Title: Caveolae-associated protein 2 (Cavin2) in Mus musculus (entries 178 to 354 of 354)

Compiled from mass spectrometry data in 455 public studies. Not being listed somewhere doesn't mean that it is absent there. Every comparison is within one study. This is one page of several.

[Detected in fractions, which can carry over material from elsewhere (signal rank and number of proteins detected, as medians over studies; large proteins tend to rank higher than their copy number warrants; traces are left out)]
• brown adipocytes, mitochondria [rank 120 of 3200 (1 study)]
• adipocytes, extracellular vesicles [rank 93 of 1800 (1 study)]
• prostate dorsolateral lobe, extracellular matrix [rank 140 of 1200 (1 study)]
• hepatic stellate cells, cytosol [rank 230 of 3100 (1 study)]
• heart, membranes [rank 260 of 3800 (2 studies, 250 to 260)]
• small intestinal epithelial cells, membranes [rank 360 of 6400 (1 study)]
• embryonic fibroblasts, chromatin gradient fraction 5 [rank 120 of 570 (1 study)]
• embryonic fibroblasts, chromatin gradient fraction 4 [rank 220 of 1900 (1 study)]
• small intestinal epithelial cells, cytosol [rank 370 of 4900 (1 study)]
• hepatic stellate cells, membranes [rank 410 of 3900 (1 study)]
• iKras PDAC cells, OOPS organic phase [rank 350 of 2600 (1 study)]
• triceps brachii muscle, soluble fraction [rank 190 of 720 (1 study)]
• heart left ventricle, soluble fraction [rank 440 of 3800 (1 study)]
• lung, integral membranes [rank 330 of 2200 (1 study)]
• embryonic fibroblasts, membranes [rank 440 of 3700 (1 study)]
• embryonic fibroblasts, chromatin gradient fraction 2 [rank 330 of 1900 (1 study)]
• kidney, nuclear extract [rank 710 of 7200 (1 study)]
• lung, extracellular vesicles [rank 450 of 2600 (1 study)]
• brown adipose tissue, mitochondria [rank 320 of 1200 (3 studies, 300 to 540)]
• embryonic fibroblasts, chromatin gradient fraction 3 [rank 290 of 990 (1 study)]
• heart, integral membranes [rank 310 of 1100 (1 study)]
• blood plasma, extracellular vesicles [rank 370 of 1500 (1 study)]
• gastrocnemius muscle, soluble fraction [rank 660 of 4300 (1 study)]
• skeletal muscle, cytosol [rank 400 of 1500 (1 study)]
• skeletal muscle, soluble fraction [rank 570 of 3100 (1 study)]
• brain endothelial cells, extracellular vesicles [rank 750 of 4900 (1 study)]
• urinary bladder, integral membranes [rank 500 of 1800 (1 study)]
• heart, mitochondria [rank 600 of 2500 (2 studies, 310 to 890)]
• embryonic fibroblasts, cytoplasm [rank 550 of 2000 (1 study)]
• brain endothelial cells, culture medium [rank 570 of 2000 (1 study)]
• spleen, integral membranes [rank 650 of 2200 (1 study)]
• heart, decellularized extracellular matrix [rank 740 of 2600 (1 study)]
• 9091 pancreatic cancer cells, culture medium [rank 760 of 2700 (1 study)]
• liver, extracellular matrix [rank 830 of 2800 (1 study)]
• bone marrow, cytoplasm [rank 2300 of 8000 (1 study)]

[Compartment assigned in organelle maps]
• plasma membrane (UniProt gives cytoplasm and cytosol) [liver]

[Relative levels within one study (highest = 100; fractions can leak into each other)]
• glomerular endothelial cells 100, mesangial cells 3, podocytes 2
• lung 100, heart 39, spleen 34, skeletal muscle 31, down to liver 21
• intestinal smooth muscle 100, intestinal crypt (Paneth cell-enriched) 37, intestinal villus 15
• lung 100
• cultured microglia 100, microglia 16
• kidney 100, liver 57, brain 30
• gonadal adipose tissue 100, subcutaneous white adipose tissue 77, lung 56, heart 38, down to brain 1
• sciatic nerve 100, dorsal root ganglion 45, paw skin 38, dorsal spinal cord 6

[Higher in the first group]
• obese vs lean mice, ultracentrifugation-isolated AdEVs, in adipocyte-derived extracellular vesicles from epididymal white adipose tissue of male C57BL/6J mice, isolated by ultracentrifugation: 1.8× (n=4)
• Compound 27 Elovl1 inhibitor (5 days) vs vehicle, in cytoplasmic fraction of bone marrow cells from INR leukemic mice co-cultured with bone marrow endothelial cells: 1.7× (n=3)
• 4 weeks vs 1 week of age, in brain of C57BL/6J mice: 1.8× (n=9)
• 12 weeks high-fat diet vs chow diet, in wild type, in brown adipose tissue of mice: 1.3× (n=4)
• sorafenib vs DMSO, in C2C12 mouse myotubes: 2× (n=3)
• CYLD-deficient vs wild-type, day 3 of reprogramming, in mouse embryonic fibroblasts and early iPSC colonies during reprogramming with Yamanaka factors: 1.9× (n=3)
• Clpp knockout vs control, both with non-targeting siRNA, in immortalized mouse embryonic fibroblasts: 1.8× (n=3)
• Clpp knockout plus Lonp1 knockdown vs control, in immortalized mouse embryonic fibroblasts: 1.5× (n=3)
• CLPP siRNA vs control, both treated with 1.5 mM IMT for 48 h, in mouse embryonic fibroblasts: 1.5× (n=4)
• Ctu1 knockout vs control, both DMSO, in mouse EPP2 pancreatic cancer cells with doxycycline-induced Cas9: 1.9× (n=5)
• Elp3 knockout vs control, both DMSO, in mouse EPP2 pancreatic cancer cells with doxycycline-induced Cas9: 2.1× (n=5)
• 50 nM rapamycin (40 h) vs DMSO in control cells, in mouse EPP2 pancreatic cancer cells with doxycycline-induced Cas9: 1.9× (n=5)
• Ctu1 knockout vs control, both with 50 nM rapamycin, in mouse EPP2 pancreatic cancer cells with doxycycline-induced Cas9: 1.7× (n=5); this study has 3 more such comparisons
• 4 weeks vs 1 week of age, in kidney of C57BL/6J mice: 1.9× (n=10)
• Slc33a1 knockout with empty vector vs Slc33a1 cDNA add-back, in Slc33a1 knockout KPK mouse lung cancer cells: 1.4× (n=3)
• NPLC0393 vs no NPLC0393, both with CCl4, in liver of male C57BL/6 mice: 1.3× (n=3)
• pirfenidone vs vehicle in Nedd4-2 conditional knockout mice, in lungs of adult mice with doxycycline-inducible Nedd4-2 deletion in lung epithelial cells and littermate controls: 1.6× (n=8)
• Adh5 knockout vs wild type, both bleomycin-treated, in lung of adult C57BL/6J mice: 1.3× (n=3)
• p38a deletion (4-hydroxytamoxifen) vs ethanol vehicle, in mouse mammary tumour cells with a conditional p38a (Mapk14) allele, SILAC-labelled cultures: 2.1× (n=7)
• cycloheximide vs control, in mouse NIH/3T3 fibroblasts: 2.3× (n=4)
• beta-cell Vps41 knockout vs floxed control, in pancreatic islets of female mice: 2.2× (n=3)
• voluntary wheel running vs sedentary, female mice at ZT16, in quadriceps muscle of young mice: 1.6× (n=3)
• 14-week-old vs 4-week-old females, in sciatic nerve of C57BL/6J mice: 1.7× (n=3)
• 4 weeks vs 1 week of age, in spleen of C57BL/6J mice: 1.6× (n=10)
• cold (5 °C) vs thermoneutral (30 °C), 3 weeks, in subcutaneous white adipose tissue of male C57BL/6J mice: 1.5× (n=5)

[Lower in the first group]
• Lactobacillus reuteri lysate vs untreated, day 8 of differentiation, in 3T3-L1 adipocytes differentiated in culture: 2.5× (n=4)
• trametinib plus nintedanib (3 days) vs untreated, in secreted proteins in concentrated culture supernatant of mouse 9091 pancreatic cancer cells: 2.2× (n=3)
• high-fat diet vs normal chow diet, in aorta arch of adult male Ldlr-/- mice: 1.7× (n=5)
• high-fat diet vs regular chow diet, 6 months, in aorta of Ldlr-deficient mice: 2.4× (n=4)
• cold (6 °C) for 7 days vs thermoneutrality (30 °C), in crude mitochondrial fraction from brown adipose tissue of adult mice: 1.6× (n=3)
• Igf2 GGCT motif deletion vs wild type, in C2C12 mouse myoblast cell lysates: 2.1×
• Acly shRNA knockdown vs control, in mouse C3H10T1/2 cells: 2× (n=3)
• CD3/CD28 stimulation for 48 h vs not stimulated, Foxk1 knockout, in CD8+ T cells from wild-type mice: quantified only in KO unstimulated (n=4)
• day 3 vs day 0 of reprogramming, wild-type, in mouse embryonic fibroblasts and early iPSC colonies during reprogramming with Yamanaka factors: 16× (n=3)
• day 3 vs day 0 of reprogramming, CYLD-deficient, in mouse embryonic fibroblasts and early iPSC colonies during reprogramming with Yamanaka factors: 5.6× (n=3)
• 8 weeks high-fat diet vs 8 weeks regular chow, in epididymal visceral white adipose tissue of mice: 5.5× (n=5)
• 4 weeks high-fat diet then 4 weeks chow vs 8 weeks regular chow, in epididymal visceral white adipose tissue of mice: 10× (n=5)
• medium from Atg7 knockout adipocytes vs medium from wild type adipocytes, both on high-fat diet, in medium conditioned for 24 h by gonadal white adipose tissue adipocytes from high-fat-diet-fed mice: 5.7× (n=4)
• Ssbp1 knockout vs control, in ultrapure mitochondria isolated from hearts of 17-week-old mice: 1.9× (n=5)
• 6-AN/Cys@ZIF-8 (24 h) vs untreated, in mouse Hepa1-6 hepatoma cells: 2× (n=4)
• wild-type Citrobacter rodentium infection vs uninfected, in intestinal epithelial cells isolated from the colon of mice: 1.5× (n=2)
• hepatocyte Tsc1 knockout with RagA GTP vs wild type, in livers of adult female mice after 24 h fasting: 1.6× (n=4)
• Nedd4-2 conditional knockout vs control, both on vehicle food, in lungs of adult mice with doxycycline-inducible Nedd4-2 deletion in lung epithelial cells and littermate controls: 1.7× (n=8)
• bleomycin vs saline, in Vcan heterozygous mice, in lung tissue of mice: 2.4× (n=3)
• bleomycin (21 days) vs PBS, in wild type, in lung of adult C57BL/6J mice: 1.8× (n=3)
• R3327-5'A cell injection (lung metastases) vs PBS injection, in tumor interstitial fluid from lungs of adult mice: 11× (n=5)
• APP NL-G-F knock-in vs wild type, 12 months old, in CD11b-positive microglia isolated from cerebrum of mice: 1.6× (n=3)
• 24 h 2D culture of primary hepatocytes vs whole liver, in primary hepatocytes isolated from liver of adult male C57BL/6NTac mice and 2D-cultured vs liver of adult male C57BL/6NTac mice: 7× (n=8)
• smooth muscle-specific LRP1 knockout vs wild type, in superior mesenteric artery of 14-week-old mice: 1.8× (n=4)
• Mov10l1 conditional knockout vs littermate control, in testes of adult mice: 4.7× (n=5)

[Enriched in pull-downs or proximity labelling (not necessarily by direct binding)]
• Caveolin1 pull-down vs IgG control, in anti-Caveolin1 pull-downs from mouse cardiomyocyte cell culture vs anti-IgG pull-downs from mouse cardiomyocyte cell culture: 8.7× (n=6)
• IFT140 pull-down vs GFP control pull-down, in wild-type embryos, in immunoprecipitates from E11.5 mouse embryos: 66× (n=6)
• EGFP-Fis1 pull-down vs EGFP-OMP25 pull-down, in anti-GFP pull-downs from mouse fibroblasts expressing EGFP-tagged bait: 3.2× (n=3)
• PROX1 pull-down vs IgG control, with benzonase, in benzonase-treated chromatin immunoprecipitates from formaldehyde-crosslinked liver of C57BL/6N mice: 3.1× (n=4)
• B2 SINE 5' fragment RNA pull-down vs biotin-only pull-down, in sciatic nerve axoplasm of mice, pulled down with biotinylated RNA: 3.8× (n=3)
• B2 SINE 3' fragment RNA pull-down vs biotin-only pull-down, in sciatic nerve axoplasm of mice, pulled down with biotinylated RNA: 2.6× (n=3)

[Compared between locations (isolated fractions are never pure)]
• brain capillary fraction vs whole brain lysate, in Mus musculus: 7.6× higher (n=4)
• isolated brain endothelial cells vs full brain tissue, in Mus musculus: 720× higher (n=4)
• GFP-positive interneurons vs GFP-negative cells, both from sham mice, in Mus musculus: 2.5× lower (n=6)
• GFP-positive interneurons vs GFP-negative cells, both sham, in Mus musculus: quantified only in GFP- sham (n=6)
• dorsal spinal cord vs dorsal root ganglia, in Mus musculus: 7.2× lower (n=6)
• crypt region (Paneth cell-enriched) vs villi, in laser-capture microdissected regions of mouse small intestine: 2.4× higher (n=3)
• crypt region (Paneth cell-enriched) vs smooth muscle, in laser-capture microdissected regions of mouse small intestine: 2.4× lower (n=3)
• kidney vs brain, in Mus musculus: 3.3× higher (n=2)
• kidney vs liver, ZT4, in Mus musculus nuclear extract: 4.4× higher (n=3)
• kidney vs liver, ZT7, in Mus musculus nuclear extract: 2.5× higher (n=3)
• liver vs brain, in Mus musculus: 1.9× higher (n=2)
• lung vs liver, in Mus musculus membranes: 3700× higher (n=3)
• lung vs liver, ZT7, in Mus musculus nuclear extract: 87× higher (n=3)
• lung vs liver, ZT10, in Mus musculus nuclear extract: 130× higher (n=3)
• mesangial cells vs endothelial cells, in Mus musculus: 29× lower (n=5)
• podocytes vs endothelial cells, in Mus musculus: 56× lower (n=5)
• epithelial cell-enriched fraction vs whole jejunum tissue, in Mus musculus: 3× lower (n=9)

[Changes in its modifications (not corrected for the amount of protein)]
• S178 phosphorylation (Q63918): dexamethasone vs untreated, both insulin-stimulated, in mouse 3T3-L1 adipocytes differentiated in culture: 2.3× higher (n=4)
• S178 phosphorylation (Q63918): dexamethasone vs untreated, both unstimulated, in mouse 3T3-L1 adipocytes differentiated in culture: 2.7× higher (n=4)
• S203 and/or S204 phosphorylation (Q63918): Fgfr2 lacking exon 18 overexpression vs GFP, in mouse NMuMG mammary epithelial cells stably expressing the indicated construct: 1.6× lower (n=4)
• S203 and/or S204 phosphorylation (Q63918): Fgfr2 lacking exon 18 vs full-length Fgfr2, in mouse NMuMG mammary epithelial cells stably expressing the indicated construct: 1.6× lower (n=4)
• S204 phosphorylation (Q63918): HBSS starvation (1 h) vs fed DMEM, in ULK1-re-expressing cells, in ULK1/ULK2 double knockout mouse embryonic fibroblasts: 1.9× lower (n=5)
• S218 phosphorylation (Q63918): chronic insulin vs untreated, both insulin-stimulated, in mouse 3T3-L1 adipocytes differentiated in culture: 1.7× higher (n=4)
• S218 phosphorylation (Q63918): Fgfr2 lacking exon 18 overexpression vs GFP, in mouse NMuMG mammary epithelial cells stably expressing the indicated construct: 1.7× lower (n=4)
• S218 phosphorylation (Q63918): Fgfr2 lacking exon 18 vs full-length Fgfr2, in mouse NMuMG mammary epithelial cells stably expressing the indicated construct: 1.6× lower (n=4)
• S24 phosphorylation (Q63918): insulin (100 nM, 10 min) vs no insulin, in dexamethasone-treated cells, in mouse 3T3-L1 adipocytes differentiated in culture: 2.5× higher (n=4)
• S24 phosphorylation (Q63918): insulin (100 nM, 10 min) vs no insulin, in antimycin A-treated cells, in mouse 3T3-L1 adipocytes differentiated in culture: 2× higher (n=4)
• S241 phosphorylation (Q63918): day 3 vs day 1 after plating, Erk1 R84H, in mouse NIH3T3 cell clones stably expressing human Erk1: 6.1× lower (n=3)
• S241 phosphorylation (Q63918): BVD-523 vs no inhibitor, Erk1 R84S, day 3, in mouse NIH3T3 cell clones stably expressing human Erk1: 3.6× lower (n=3)
• S264 phosphorylation (Q63918): BVD-523 vs no inhibitor, Erk1 R84S, day 3, in mouse NIH3T3 cell clones stably expressing human Erk1: 3.9× lower (n=3)
• S284 phosphorylation (Q63918): Fgfr2 lacking exon 18 vs full-length Fgfr2, in mouse NMuMG mammary epithelial cells stably expressing the indicated construct: 2.2× lower (n=4)
• S287 phosphorylation (Q63918): 32 °C vs 37 °C, both in 350 mOsm/l medium, in quiescent primary lung fibroblasts from mice, grown to confluence in culture: 1.8× higher (n=2)
• S287 phosphorylation (Q63918): p38a deletion (4-hydroxytamoxifen) vs ethanol vehicle, in mouse mammary tumour cells with a conditional p38a (Mapk14) allele, SILAC-labelled cultures, phosphopeptide-enriched: 1.9× higher (n=7)
• S288 phosphorylation (Q63918): insulin (100 nM, 10 min) vs no insulin, in control cells, in mouse 3T3-L1 adipocytes differentiated in culture: 1.8× lower (n=6)
• S288 phosphorylation (Q63918): insulin (100 nM, 10 min) vs no insulin, in antimycin A-treated cells, in mouse 3T3-L1 adipocytes differentiated in culture: 1.7× lower (n=4)
• S288 phosphorylation (Q63918): enalapril and metoprolol vs saline, in sham-operated mice, in left ventricle tissue of adult mice: 1.7× higher (n=6)
• S288 phosphorylation (Q63918): p38a deletion (4-hydroxytamoxifen) vs ethanol vehicle, in mouse mammary tumour cells with a conditional p38a (Mapk14) allele, SILAC-labelled cultures, phosphopeptide-enriched: 2× higher (n=7)
• S288 phosphorylation (Q63918): day 3 vs day 1 after plating, Erk1 R84H, in mouse NIH3T3 cell clones stably expressing human Erk1: 2× lower (n=3)
• S288 phosphorylation (Q63918): Fgfr2 lacking exon 18 overexpression vs GFP, in mouse NMuMG mammary epithelial cells stably expressing the indicated construct: 1.8× lower (n=4)
• S288 phosphorylation (Q63918): Fgfr2 lacking exon 18 vs full-length Fgfr2, in mouse NMuMG mammary epithelial cells stably expressing the indicated construct: 1.8× lower (n=4)
• S293 phosphorylation (Q63918): LY2090314 (100 nM, 20 min) vs DMSO, in mouse 3T3-L1 adipocytes differentiated in culture: 1.8× lower (n=4)
• S293 phosphorylation (Q63918): insulin (100 nM, 10 min) vs no insulin, in control cells, in mouse 3T3-L1 adipocytes differentiated in culture: 1.8× lower (n=6)
• S293 phosphorylation (Q63918): insulin (100 nM, 10 min) vs no insulin, in antimycin A-treated cells, in mouse 3T3-L1 adipocytes differentiated in culture: 1.7× lower (n=4)
• S293 phosphorylation (Q63918): p38a deletion (4-hydroxytamoxifen) vs ethanol vehicle, in mouse mammary tumour cells with a conditional p38a (Mapk14) allele, SILAC-labelled cultures, phosphopeptide-enriched: 2× higher (n=7)
• S293 phosphorylation (Q63918): Fgfr2 lacking exon 18 vs full-length Fgfr2, in mouse NMuMG mammary epithelial cells stably expressing the indicated construct: 1.8× lower (n=4)
• S296 phosphorylation (Q63918): insulin (100 nM, 10 min) vs no insulin, in MPQ-treated cells, in mouse 3T3-L1 adipocytes differentiated in culture: 1.9× lower (n=4)
• S296 phosphorylation (Q63918): chronic insulin vs untreated, both insulin-stimulated, in mouse 3T3-L1 adipocytes differentiated in culture: 3.2× lower (n=4)
• S296 phosphorylation (Q63918): day 3 vs day 1 after plating, Erk1 R84H, in mouse NIH3T3 cell clones stably expressing human Erk1: 5.3× lower (n=3)
• S296 phosphorylation (Q63918): BVD-523 vs no inhibitor, Erk1 R84S, day 3, in mouse NIH3T3 cell clones stably expressing human Erk1: 4.6× lower (n=3)
• S296 phosphorylation (Q63918): Fgfr2 lacking exon 18 overexpression vs GFP, in mouse NMuMG mammary epithelial cells stably expressing the indicated construct: 2.9× lower (n=4)
• S296 phosphorylation (Q63918): Fgfr2 lacking exon 18 vs full-length Fgfr2, in mouse NMuMG mammary epithelial cells stably expressing the indicated construct: 2.7× lower (n=4)
• S307 phosphorylation (Q63918): dexamethasone vs untreated, both insulin-stimulated, in mouse 3T3-L1 adipocytes differentiated in culture: 2.1× higher (n=4)
• S307 phosphorylation (Q63918): day 3 vs day 1 after plating, Erk1 R84H, in mouse NIH3T3 cell clones stably expressing human Erk1: 4.1× lower (n=3)
• S308 phosphorylation (Q63918): dexamethasone vs untreated, both insulin-stimulated, in mouse 3T3-L1 adipocytes differentiated in culture: 1.9× higher (n=4)
• S308 phosphorylation (Q63918): dexamethasone vs untreated, both unstimulated, in mouse 3T3-L1 adipocytes differentiated in culture: 2.2× higher (n=4)
• S327 phosphorylation (Q63918): dexamethasone vs untreated, both insulin-stimulated, in mouse 3T3-L1 adipocytes differentiated in culture: 1.8× higher (n=4)
• S327 phosphorylation (Q63918): 450 mOsm/l medium vs 350 mOsm/l control, both at 37 °C, in quiescent primary lung fibroblasts from mice, grown to confluence in culture: 1.4× higher (n=2)
• S359 phosphorylation (Q63918): LY2090314 (100 nM, 20 min) vs DMSO, in mouse 3T3-L1 adipocytes differentiated in culture: 2.7× lower (n=4)
• S359 phosphorylation (Q63918): Fgfr2 lacking exon 18 overexpression vs GFP, in mouse NMuMG mammary epithelial cells stably expressing the indicated construct: 1.8× lower (n=4)
• S359 phosphorylation (Q63918): Fgfr2 lacking exon 18 vs full-length Fgfr2, in mouse NMuMG mammary epithelial cells stably expressing the indicated construct: 2× lower (n=4)
• S363 phosphorylation (Q63918): p38a deletion (4-hydroxytamoxifen) vs ethanol vehicle, in mouse mammary tumour cells with a conditional p38a (Mapk14) allele, SILAC-labelled cultures, phosphopeptide-enriched: 2.5× higher (n=7)
• S363 phosphorylation (Q63918): Fgfr2 lacking exon 18 overexpression vs GFP, in mouse NMuMG mammary epithelial cells stably expressing the indicated construct: 1.7× lower (n=4)
• S363 phosphorylation (Q63918): Fgfr2 lacking exon 18 vs full-length Fgfr2, in mouse NMuMG mammary epithelial cells stably expressing the indicated construct: 1.9× lower (n=4)
• S37 phosphorylation (Q63918): dexamethasone vs untreated, both unstimulated, in mouse 3T3-L1 adipocytes differentiated in culture: 1.7× higher (n=4)
• S390 phosphorylation (Q63918): dexamethasone vs untreated, both insulin-stimulated, in mouse 3T3-L1 adipocytes differentiated in culture: 2.6× higher (n=4)
• S390 phosphorylation (Q63918): dexamethasone vs untreated, both unstimulated, in mouse 3T3-L1 adipocytes differentiated in culture: 2.2× higher (n=4)
• S51 phosphorylation (Q63918): dexamethasone vs untreated, both insulin-stimulated, in mouse 3T3-L1 adipocytes differentiated in culture: 2.4× higher (n=4)
• S51 phosphorylation (Q63918): dexamethasone vs untreated, both unstimulated, in mouse 3T3-L1 adipocytes differentiated in culture: 2.5× higher (n=4)
• T16 phosphorylation (Q63918): p38a deletion (4-hydroxytamoxifen) vs ethanol vehicle, in mouse mammary tumour cells with a conditional p38a (Mapk14) allele, SILAC-labelled cultures, phosphopeptide-enriched: 2.2× higher (n=7)
• T276 phosphorylation (Q63918): dexamethasone vs untreated, both insulin-stimulated, in mouse 3T3-L1 adipocytes differentiated in culture: 1.7× higher (n=4)
• T33 phosphorylation (Q63918): dexamethasone vs untreated, both unstimulated, in mouse 3T3-L1 adipocytes differentiated in culture: 1.6× higher (n=4)
• T368 phosphorylation (Q63918): 450 mOsm/l medium vs 350 mOsm/l control, both at 37 °C, in quiescent primary lung fibroblasts from mice, grown to confluence in culture: 1.5× higher (n=2)
• T368 phosphorylation (Q63918): day 3 vs day 1 after plating, Erk1 R84H, in mouse NIH3T3 cell clones stably expressing human Erk1: 2.1× lower (n=3)
• T368 phosphorylation (Q63918): BVD-523 vs no inhibitor, Erk1 R84S, day 3, in mouse NIH3T3 cell clones stably expressing human Erk1: 2.3× lower (n=3)
• T368 phosphorylation (Q63918): Fgfr2 lacking exon 18 overexpression vs GFP, in mouse NMuMG mammary epithelial cells stably expressing the indicated construct: 2.6× lower (n=4)
• T368 phosphorylation (Q63918): Fgfr2 lacking exon 18 fused to Bicc1 vs full-length Fgfr2 fused to Bicc1, in mouse NMuMG mammary epithelial cells stably expressing the indicated construct: 3.3× lower (n=3)
• Y103 phosphotyrosine (Q63918): Fgfr2 lacking exon 18 vs full-length Fgfr2, in mouse NMuMG mammary epithelial cells stably expressing the indicated construct: 2.8× lower (n=3)